small monomeric GTPase (MGAL_10B040381) in Mytilus galloprovincialis

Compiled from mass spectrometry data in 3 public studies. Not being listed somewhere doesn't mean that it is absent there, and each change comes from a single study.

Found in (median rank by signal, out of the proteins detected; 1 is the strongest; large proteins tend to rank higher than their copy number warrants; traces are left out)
* hemocytes	no. 420 of 1100 (1 study)
* oocytes	no. 710 of 2700 (1 study)
* gill	no. 1100 of 3600 (1 study)